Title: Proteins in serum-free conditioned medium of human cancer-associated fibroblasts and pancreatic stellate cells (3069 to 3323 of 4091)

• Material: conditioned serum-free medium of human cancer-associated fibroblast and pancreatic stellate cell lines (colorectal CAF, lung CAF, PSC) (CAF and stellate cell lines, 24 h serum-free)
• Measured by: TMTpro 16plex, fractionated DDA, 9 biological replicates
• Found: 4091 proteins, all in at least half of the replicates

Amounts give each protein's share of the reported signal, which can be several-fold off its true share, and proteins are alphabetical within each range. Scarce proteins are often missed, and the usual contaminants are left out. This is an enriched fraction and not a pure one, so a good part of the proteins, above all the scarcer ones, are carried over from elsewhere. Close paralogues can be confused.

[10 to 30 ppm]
• ABHD14A, Protein ABHD14A [Q9BUJ0]: known location: cytoplasm and membrane
• ACP7, Acid phosphatase type 7 [Q6ZNF0]: known location: secreted
• ACSL4, Long-chain-fatty-acid--CoA ligase 4 [O60488]: known location: mitochondrion and peroxisome
• ACTA1, Actin, alpha skeletal muscle [P68133]: known location: cytoplasm and cytoskeleton
• ADAMTS2, A disintegrin and metalloproteinase with thrombospondin motifs 2 [O95450]: known location: secreted and extracellular space
• ADO, 2-aminoethanethiol dioxygenase [Q96SZ5]
• AFAP1, Actin filament-associated protein 1 [Q8N556]: known location: cytoplasm and cytoskeleton
• AK6, Adenylate kinase isoenzyme 6 [Q9Y3D8]: known location: cytoplasm and nucleus
• ALPP, Alkaline phosphatase, placental type [P05187]: known location: cell membrane
• ANKRD28, Serine/threonine-protein phosphatase 6 regulatory ankyrin repeat subunit A [O15084]: known location: nucleus and nucleoplasm
• AP2S1, AP-2 complex subunit sigma [P53680]: known location: cell membrane and membrane
• APMAP, Adipocyte plasma membrane-associated protein [Q9HDC9]: known location: membrane
• APOO, MICOS complex subunit MIC26 [Q9BUR5]: known location: mitochondrion and secreted
• ARHGAP29, Rho GTPase-activating protein 29 [Q52LW3]
• ARIH2, E3 ubiquitin-protein ligase ARIH2 [O95376]: known location: nucleus and cytoplasm
• ARL6IP5, PRA1 family protein 3 [O75915]: known location: endoplasmic reticulum and cell membrane
• ARMC6, Armadillo repeat-containing protein 6 [Q6NXE6]
• ARSB, Arylsulfatase B [P15848]: known location: lysosome and cell surface
• ATP2B1, Plasma membrane calcium-transporting ATPase 1 [P20020]: known location: cell membrane and basolateral cell membrane
• BABAM2, BRISC and BRCA1-A complex member 2 [Q9NXR7]: known location: cytoplasm and nucleus
• BCHE, Cholinesterase [P06276]: known location: secreted
• BPGM, Bisphosphoglycerate mutase [P07738]
• BPTF, Nucleosome-remodeling factor subunit BPTF [Q12830]: known location: cytoplasm and nucleus
• BRCC3, Lys-63-specific deubiquitinase BRCC36 [P46736]: known location: nucleus and cytoplasm
• BRD3, Bromodomain-containing protein 3 [Q15059]: known location: nucleus and chromosome
• BRD4, Bromodomain-containing protein 4 [O60885]: known location: nucleus and chromosome
• BUD13, BUD13 homolog [Q9BRD0]: known location: nucleus
• C12orf57, Protein C10 [Q99622]: known location: cytoplasm
• C5orf22, UPF0489 protein C5orf22 [Q49AR2]
• CASP3, Caspase-3 [P42574]: known location: cytoplasm
• CASP7, Caspase-7 [P55210]: known location: cytoplasm and cytosol
• CC2D1A, Coiled-coil and C2 domain-containing protein 1A [Q6P1N0]: known location: cytoplasm and nucleus
• CCDC126, Coiled-coil domain-containing protein 126 [Q96EE4]: known location: secreted
• CCDC25, Coiled-coil domain-containing protein 25 [Q86WR0]: known location: cell membrane and endomembrane system
• CCDC93, Coiled-coil domain-containing protein 93 [Q567U6]: known location: early endosome
• CD14, Monocyte differentiation antigen CD14 [P08571]: known location: cell membrane and secreted
• CDA, Cytidine deaminase [P32320]
• CDC20, Cell division cycle protein 20 homolog [Q12834]: known location: cytoplasm and cytoskeleton
• CDC26, Anaphase-promoting complex subunit CDC26 [Q8NHZ8]: known location: nucleus
• CDCA8, Borealin [Q53HL2]: known location: nucleus and nucleolus
• CDK7, Cyclin-dependent kinase 7 [P50613]: known location: nucleus and cytoplasm
• CEP43, Centrosomal protein 43 [O95684]: known location: cytoplasm and cytoskeleton
• CGGBP1, CGG triplet repeat-binding protein 1 [Q9UFW8]: known location: nucleus
• CHAC2, Glutathione-specific gamma-glutamylcyclotransferase 2 [Q8WUX2]: known location: cytoplasm and cytosol
• CHST10, Carbohydrate sulfotransferase 10 [O43529]: known location: Golgi
• CHTOP, Chromatin target of PRMT1 protein [Q9Y3Y2]: known location: nucleus and nucleolus
• CHURC1, Protein Churchill [Q8WUH1]
• CIAO2A, Cytosolic iron-sulfur assembly component 2A [Q9H5X1]: known location: cytoplasm
• CIAO2B, Cytosolic iron-sulfur assembly component 2B [Q9Y3D0]: known location: nucleus and cytoplasm
• CKS2, Cyclin-dependent kinases regulatory subunit 2 [P33552]
• CLEC3B, Tetranectin [P05452]: known location: secreted
• CMTR1, Cap-specific mRNA (nucleoside-2'-O-)-methyltransferase 1 [Q8N1G2]: known location: nucleus
• CNOT2, CCR4-NOT transcription complex subunit 2 [Q9NZN8]: known location: cytoplasm and nucleus
• COA7, Cytochrome c oxidase assembly factor 7 [Q96BR5]: known location: mitochondrion
• COASY, Bifunctional coenzyme A synthase [Q13057]: known location: cytoplasm and mitochondrion
• COG4, Conserved oligomeric Golgi complex subunit 4 [Q9H9E3]: known location: cytoplasm and cytosol
• CREB1, Cyclic AMP-responsive element-binding protein 1 [P16220]: known location: nucleus
• CRLF3, Cytokine receptor-like factor 3 [Q8IUI8]: known location: cytoplasm
• CRNKL1, Crooked neck-like protein 1 [Q9BZJ0]: known location: nucleus
• CTBP1, C-terminal-binding protein 1 [Q13363]: known location: cytoplasm and nucleus
• CTSF, Cathepsin F [Q9UBX1]: known location: lysosome
• CUTC, Copper homeostasis protein cutC homolog [Q9NTM9]: known location: cytoplasm and nucleus
• CYB5B, Cytochrome b5 type B [O43169]: known location: mitochondrion
• CYB5R3, NADH-cytochrome b5 reductase 3 [P00387]: known location: endoplasmic reticulum and mitochondrion
• DCAF8, DDB1- and CUL4-associated factor 8 [Q5TAQ9]: known location: nucleus and cytoplasm
• DCUN1D5, DCN1-like protein 5 [Q9BTE7]: known location: nucleus and cytoplasm
• DDRGK1, DDRGK domain-containing protein 1 [Q96HY6]: known location: endoplasmic reticulum
• DHFR, Dihydrofolate reductase [P00374]: known location: mitochondrion and cytoplasm
• DHX29, ATP-dependent RNA helicase DHX29 [Q7Z478]: known location: cytoplasm
• DHX30, ATP-dependent RNA helicase DHX30 [Q7L2E3]: known location: cytoplasm and mitochondrion
• DHX8, ATP-dependent RNA helicase DHX8 [Q14562]: known location: nucleus
• DIS3L2, DIS3-like exonuclease 2 [Q8IYB7]: known location: cytoplasm and p-body
• DNAJB6, DnaJ homolog subfamily B member 6 [O75190]: known location: cytoplasm and perinuclear region
• DPP4, Dipeptidyl peptidase 4 [P27487]: known location: secreted and cell membrane
• DPYD, Dihydropyrimidine dehydrogenase [NADP(+)] [Q12882]: known location: cytoplasm
• DRAP1, Dr1-associated corepressor [Q14919]: known location: nucleus
• DTD2, D-aminoacyl-tRNA deacylase 2 [Q96FN9]: known location: cytoplasm
• EFCAB14, EF-hand calcium-binding domain-containing protein 14 [O75071]
• EHMT2, Histone-lysine N-methyltransferase EHMT2 [Q96KQ7]: known location: nucleus and chromosome
• ERI1, 3'-5' exoribonuclease 1 [Q8IV48]: known location: cytoplasm and nucleus
• EXOC4, Exocyst complex component 4 [Q96A65]: known location: midbody and midbody ring
• EXOC7, Exocyst complex component 7 [Q9UPT5]: known location: cytoplasm and cytosol
• F13A1, Coagulation factor XIII A chain [P00488]: known location: cytoplasm and secreted
• FADD, FAS-associated death domain protein [Q13158]: known location: cytoplasm
• FAM91A1, Protein FAM91A1 [Q658Y4]: known location: Golgi and cytoplasmic vesicle
• FAM98A, Protein FAM98A [Q8NCA5]
• FGFRL1, Fibroblast growth factor receptor-like 1 [Q8N441]: known location: membrane
• FRYL, Protein furry homolog-like [O94915]
• FUT5, 4-galactosyl-N-acetylglucosaminide 3-alpha-L-fucosyltransferase FUT5 [Q11128]: known location: Golgi
• GAR1, H/ACA ribonucleoprotein complex subunit 1 [Q9NY12]: known location: nucleus and nucleolus
• GINS3, DNA replication complex GINS protein PSF3 [Q9BRX5]: known location: nucleus and chromosome
• GNL1, Guanine nucleotide-binding protein-like 1 [P36915]
• GNPTAB, N-acetylglucosamine-1-phosphotransferase subunits alpha/beta [Q3T906]: known location: Golgi
• GON7, EKC/KEOPS complex subunit GON7 [Q9BXV9]: known location: nucleus
• GTF3C3, General transcription factor 3C polypeptide 3 [Q9Y5Q9]: known location: nucleus
• HIRIP3, HIRA-interacting protein 3 [Q9BW71]: known location: nucleus
• HLA-B, HLA class I histocompatibility antigen, B alpha chain [P01889]: known location: cell membrane and endoplasmic reticulum
• HMG20A, High mobility group protein 20A [Q9NP66]: known location: nucleus
• HNMT, Histamine N-methyltransferase [P50135]: known location: cytoplasm
• HPDL, 4-hydroxyphenylpyruvate dioxygenase-like protein [Q96IR7]: known location: mitochondrion
• HS1BP3, HCLS1-binding protein 3 [Q53T59]
• HTATIP2, Protein HTATIP2 [Q9BUP3]: known location: cytoplasm
• IFIT3, Interferon-induced protein with tetratricopeptide repeats 3 [O14879]: known location: cytoplasm and mitochondrion
• IL1A, Interleukin-1 alpha [P01583]: known location: nucleus and cytoplasm
• IL6, Interleukin-6 [P05231]: known location: secreted
• IL7R, Interleukin-7 receptor subunit alpha [P16871]: known location: cell membrane and secreted
• INTS3, Integrator complex subunit 3 [Q68E01]: known location: nucleus and cytoplasm
• ISCU, Iron-sulfur cluster assembly enzyme ISCU [Q9H1K1]: known location: mitochondrion and cytoplasm
• ISY1, Pre-mRNA-splicing factor ISY1 homolog [Q9ULR0]: known location: nucleus
• ITCH, E3 ubiquitin-protein ligase Itchy homolog [Q96J02]: known location: cell membrane and cytoplasm
• ITM2C, Integral membrane protein 2C [Q9NQX7]: known location: lysosome and cell membrane
• ITPRID2, Protein ITPRID2 [P28290]: known location: cytoplasm
• JAM3, Junctional adhesion molecule C [Q9BX67]: known location: cell membrane and cell junction
• KIN, DNA/RNA-binding protein KIN17 [O60870]: known location: nucleus and cytoplasm
• KNTC1, Kinetochore-associated protein 1 [P50748]: known location: cytoplasm and nucleus
• LAMTOR2, Ragulator complex protein LAMTOR2 [Q9Y2Q5]: known location: late endosome membrane and lysosome
• LAMTOR5, Ragulator complex protein LAMTOR5 [O43504]: known location: lysosome and cytoplasm
• LCMT1, Leucine carboxyl methyltransferase 1 [Q9UIC8]
• LEO1, RNA polymerase-associated protein LEO1 [Q8WVC0]: known location: nucleus
• LIMD1, LIM domain-containing protein 1 [Q9UGP4]: known location: cytoplasm and nucleus
• LYN, Tyrosine-protein kinase Lyn [P07948]: known location: cell membrane and nucleus
• MANEAL, Glycoprotein endo-alpha-1,2-mannosidase-like protein [Q5VSG8]: known location: Golgi
• MAP7D3, MAP7 domain-containing protein 3 [Q8IWC1]: known location: cytoplasm and cytoskeleton
• MAPK14, Mitogen-activated protein kinase 14 [Q16539]: known location: cytoplasm and nucleus
• MAPK9, Mitogen-activated protein kinase 9 [P45984]: known location: cytoplasm and nucleus
• MARK2, Serine/threonine-protein kinase MARK2 [Q7KZI7]: known location: cell membrane and cytoplasm
• MEGF10, Multiple epidermal growth factor-like domains protein 10 [Q96KG7]: known location: cell membrane and cell projection
• MENT, Protein MENT [Q9BUN1]: known location: secreted
• MEPCE, 7SK snRNA methylphosphate capping enzyme [Q7L2J0]: known location: nucleus
• METTL1, tRNA (guanine-N(7)-)-methyltransferase [Q9UBP6]: known location: nucleus
• MICA, MHC class I polypeptide-related sequence A [Q29983]: known location: cell membrane and cytoplasm
• MINK1, Misshapen-like kinase 1 [Q8N4C8]: known location: cytoplasm and postsynaptic density
• MLF2, Myeloid leukemia factor 2 [Q15773]: known location: cytoplasm and nucleus
• MMP11, Stromelysin-3 [P24347]: known location: secreted and extracellular space
• MMP19, Matrix metalloproteinase-19 [Q99542]: known location: secreted and extracellular space
• MMS19, MMS19 nucleotide excision repair protein homolog [Q96T76]: known location: nucleus and cytoplasm
• MORC2, ATPase MORC2 [Q9Y6X9]: known location: nucleus and cytoplasm
• MTA1, Metastasis-associated protein MTA1 [Q13330]: known location: nucleus and cytoplasm
• MYO6, Unconventional myosin-VI [Q9UM54]: known location: Golgi and nucleus
• MZT2B, Mitotic-spindle organizing protein 2B [Q6NZ67]: known location: cytoplasm and cytoskeleton
• NCR3LG1, Natural cytotoxicity triggering receptor 3 ligand 1 [Q68D85]: known location: cell membrane
• NCS1, Neuronal calcium sensor 1 [P62166]: known location: Golgi and postsynaptic density
• NDUFA2, NADH dehydrogenase [ubiquinone] 1 alpha subcomplex subunit 2 [O43678]: known location: mitochondrion
• NDUFA8, NADH dehydrogenase [ubiquinone] 1 alpha subcomplex subunit 8 [P51970]: known location: mitochondrion
• NDUFS1, NADH-ubiquinone oxidoreductase 75 kDa subunit, mitochondrial [P28331]: known location: mitochondrion
• NELFCD, Negative elongation factor C/D [Q8IXH7]: known location: nucleus
• NFKB1, Nuclear factor NF-kappa-B p105 subunit [P19838]: known location: cytoplasm and nucleus
• NHSL3, NHS-like protein 3 [Q9P206]
• NME3, Nucleoside diphosphate kinase 3 [Q13232]: known location: mitochondrion and cytoplasm
• NOSIP, Nitric oxide synthase-interacting protein [Q9Y314]: known location: cytoplasm and nucleus
• NPTN, Neuroplastin [Q9Y639]: known location: cell membrane and postsynaptic density
• NPW, Neuropeptide W [Q8N729]: known location: secreted
• NUDT2, Bis(5'-nucleosyl)-tetraphosphatase [asymmetrical] [P50583]
• OTULIN, Ubiquitin thioesterase otulin [Q96BN8]: known location: cytoplasm
• PCDH10, Protocadherin-10 [Q9P2E7]: known location: cell membrane
• PCDHGA2, Protocadherin gamma-A2 [Q9Y5H1]: known location: cell membrane
• PCK1, Phosphoenolpyruvate carboxykinase, cytosolic [GTP] [P35558]: known location: cytoplasm and cytosol
• PDCD4, Programmed cell death protein 4 [Q53EL6]: known location: nucleus and cytoplasm
• PDE6D, Retinal rod rhodopsin-sensitive cGMP 3',5'-cyclic phosphodiesterase subunit delta [O43924]: known location: cytoplasm and cytosol
• PDGFRA, Platelet-derived growth factor receptor alpha [P16234]: known location: cell membrane and cell projection
• PDGFRB, Platelet-derived growth factor receptor beta [P09619]: known location: cell membrane and cytoplasmic vesicle
• PI3, Elafin [P19957]: known location: secreted
• PIGR, Polymeric immunoglobulin receptor [P01833]: known location: cell membrane and secreted
• POLD2, DNA polymerase delta subunit 2 [P49005]: known location: nucleus
• POLDIP2, Polymerase delta-interacting protein 2 [Q9Y2S7]: known location: mitochondrion and nucleus
• POM121C, Nuclear envelope pore membrane protein POM 121C [A8CG34]: known location: nucleus and nuclear pore complex
• PPP1R21, Protein phosphatase 1 regulatory subunit 21 [Q6ZMI0]: known location: early endosome
• PPP2CA, Serine/threonine-protein phosphatase 2A catalytic subunit alpha isoform [P67775]: known location: cytoplasm and nucleus
• PPP6R1, Serine/threonine-protein phosphatase 6 regulatory subunit 1 [Q9UPN7]: known location: cytoplasm
• PRIM1, DNA primase small subunit [P49642]
• PRKCI, Protein kinase C iota type [P41743]: known location: cytoplasm and membrane
• PRPF38B, Pre-mRNA-splicing factor 38B [Q5VTL8]: known location: nucleus
• PRSS8, Prostasin [Q16651]: known location: cell membrane and secreted
• PUM2, Pumilio homolog 2 [Q8TB72]: known location: cytoplasm and cytoplasmic granule
• PYCR3, Pyrroline-5-carboxylate reductase 3 [Q53H96]: known location: cytoplasm
• Q6ZSR9, Uncharacterized protein FLJ45252
• QTRT1, Queuine tRNA-ribosyltransferase catalytic subunit 1 [Q9BXR0]: known location: cytoplasm and mitochondrion
• RAB13, Ras-related protein Rab-13 [P51153]: known location: cell membrane and cytoplasmic vesicle membrane
• RAB27B, Ras-related protein Rab-27B [O00194]: known location: membrane and late endosome
• RAB6D, Ras-related protein Rab-6D [Q53S08]
• RABEP2, Rab GTPase-binding effector protein 2 [Q9H5N1]: known location: cytoplasm and early endosome
• RAD1, Cell cycle checkpoint protein RAD1 [O60671]: known location: nucleus
• RBFOX2, RNA binding protein fox-1 homolog 2 [O43251]: known location: nucleus and cytoplasm
• RBPJ, Recombining binding protein suppressor of hairless [Q06330]: known location: nucleus and cytoplasm
• RFC4, Replication factor C subunit 4 [P35249]: known location: nucleus
• RHOG, Rho-related GTP-binding protein RhoG [P84095]: known location: cell membrane
• RIPK1, Receptor-interacting serine/threonine-protein kinase 1 [Q13546]: known location: cytoplasm and cell membrane
• RNF114, E3 ubiquitin-protein ligase RNF114 [Q9Y508]: known location: cytoplasm and nucleus
• RNF181, E3 ubiquitin-protein ligase RNF181 [Q9P0P0]
• RNF214, RING finger protein 214 [Q8ND24]
• RNF25, E3 ubiquitin-protein ligase RNF25 [Q96BH1]: known location: cytoplasm
• RNPS1, RNA-binding protein with serine-rich domain 1 [Q15287]: known location: nucleus and cytoplasm
• RPE, Ribulose-phosphate 3-epimerase [Q96AT9]
• RRP8, Ribosomal RNA-processing protein 8 [O43159]: known location: nucleus and nucleolus
• RSRC1, Serine/Arginine-related protein 53 [Q96IZ7]: known location: nucleus and cytoplasm
• RSRC2, Arginine/serine-rich coiled-coil protein 2 [Q7L4I2]
• S100A8, Protein S100-A8 [P05109]: known location: secreted and cytoplasm
• SEC24B, Protein transport protein Sec24B [O95487]: known location: cytoplasmic vesicle and copii-coated vesicle membrane
• SEC61B, Protein transport protein Sec61 subunit beta [P60468]: known location: endoplasmic reticulum
• SECTM1, Secreted and transmembrane protein 1 [Q8WVN6]: known location: cell membrane and secreted
• SEMA4D, Semaphorin-4D [Q92854]: known location: cell membrane
• SERINC5, Serine incorporator 5 [Q86VE9]: known location: cell membrane and cytoplasm
• SFSWAP, Splicing factor, suppressor of white-apricot homolog [Q12872]: known location: nucleus
• SHFL, Shiftless antiviral inhibitor of ribosomal frameshifting protein [Q9NUL5]: known location: cytoplasm and nucleus
• SIRT1, NAD-dependent protein deacetylase sirtuin-1 [Q96EB6]: known location: nucleus and pml body
• SLC38A2, Sodium-coupled neutral amino acid symporter 2 [Q96QD8]: known location: cell membrane
• SLC4A7, Sodium bicarbonate cotransporter 3 [Q9Y6M7]: known location: basolateral cell membrane and apical cell membrane
• SMN1, Survival motor neuron protein [Q16637]: known location: nucleus and gem
• SNRNP27, U4/U6.U5 small nuclear ribonucleoprotein 27 kDa protein [Q8WVK2]: known location: nucleus
• SNX17, Sorting nexin-17 [Q15036]: known location: cytoplasm and early endosome
• SPDL1, Protein Spindly [Q96EA4]: known location: cytoplasm and cytoskeleton
• SPEN, Msx2-interacting protein [Q96T58]: known location: nucleus
• SRC, Proto-oncogene tyrosine-protein kinase Src [P12931]: known location: cell membrane and mitochondrion
• SRP19, Signal recognition particle 19 kDa protein [P09132]: known location: cytoplasm and nucleus
• SRPRB, Signal recognition particle receptor subunit beta [Q9Y5M8]: known location: endoplasmic reticulum
• SSNA1, Microtubule nucleation factor SSNA1 [O43805]: known location: nucleus and cytoplasm
• STEEP1, STING ER exit protein [Q9H5V9]: known location: cytoplasm and endoplasmic reticulum
• STMN3, Stathmin-3 [Q9NZ72]: known location: Golgi and cell projection
• SUGP2, SURP and G-patch domain-containing protein 2 [Q8IX01]: known location: nucleus
• SUMF1, Formylglycine-generating enzyme [Q8NBK3]: known location: endoplasmic reticulum
• SUPT4H1, Transcription elongation factor SPT4 [P63272]: known location: nucleus
• SYNGR2, Synaptogyrin-2 [O43760]: known location: cytoplasmic vesicle membrane and cytoplasmic vesicle
• SYNM, Synemin [O15061]: known location: cytoplasm and cytoskeleton
• TAB1, TGF-beta-activated kinase 1 and MAP3K7-binding protein 1 [Q15750]: known location: cytoplasm and cytosol
• TACC2, Transforming acidic coiled-coil-containing protein 2 [O95359]: known location: cytoplasm and nucleus
• TAX1BP3, Tax1-binding protein 3 [O14907]: known location: cytoplasm and nucleus
• TBC1D5, TBC1 domain family member 5 [Q92609]: known location: endosome membrane and cytoplasmic vesicle
• TBCC, Tubulin-specific chaperone C [Q15814]: known location: cytoplasm
• THOC6, THO complex subunit 6 [Q86W42]: known location: nucleus
• TLK1, Serine/threonine-protein kinase tousled-like 1 [Q9UKI8]: known location: nucleus
• TNIK, TRAF2 and NCK-interacting protein kinase [Q9UKE5]: known location: nucleus and cytoplasm
• TNXB, Tenascin-X [P22105]: known location: secreted and extracellular space
• TOM1L1, TOM1-like protein 1 [O75674]: known location: Golgi and endosome membrane
• TOMM20, Mitochondrial import receptor subunit TOM20 homolog [Q15388]: known location: mitochondrion
• TPBG, Trophoblast glycoprotein [Q13641]: known location: cell membrane
• TPPP3, Tubulin polymerization-promoting protein family member 3 [Q9BW30]: known location: cytoplasm and cytoskeleton
• TRIOBP, TRIO and F-actin-binding protein [Q9H2D6]: known location: nucleus and cytoplasm
• TSC22D1, TSC22 domain family protein 1 [Q15714]: known location: cytoplasm and nucleus
• TSSC4, U5 small nuclear ribonucleoprotein TSSC4 [Q9Y5U2]: known location: nucleus and cytoplasm
• TSTD1, Thiosulfate:glutathione sulfurtransferase [Q8NFU3]: known location: cytoplasm and perinuclear region
• TTYH3, Protein tweety homolog 3 [Q9C0H2]: known location: cell membrane
• UBE2D2, Ubiquitin-conjugating enzyme E2 D2 [P62837]
• UBE2L6, Ubiquitin/ISG15-conjugating enzyme E2 L6 [O14933]
• UBE4B, Ubiquitin conjugation factor E4 B [O95155]: known location: cytoplasm and nucleus
• UBR5, E3 ubiquitin-protein ligase UBR5 [O95071]: known location: nucleus and cytoplasm
• UCK2, Uridine-cytidine kinase 2 [Q9BZX2]
• UEVLD, Ubiquitin-conjugating enzyme E2 variant 3 [Q8IX04]
• UNC119B, Protein unc-119 homolog B [A6NIH7]: known location: cell projection and cilium
• VEGFA, Vascular endothelial growth factor A, long form [P15692]: known location: cytoplasm and nucleus
• WAPL, Wings apart-like protein homolog [Q7Z5K2]: known location: nucleus and chromosome
• WASHC2A, WASH complex subunit 2A [Q641Q2]: known location: early endosome membrane and cell membrane
• WDR3, WD repeat-containing protein 3 [Q9UNX4]: known location: nucleus and nucleolus
• XAB2, Pre-mRNA-splicing factor SYF1 [Q9HCS7]: known location: nucleus
• XPO4, Exportin-4 [Q9C0E2]: known location: cytoplasm and nucleus
• YY1, Transcriptional repressor protein YY1 [P25490]: known location: nucleus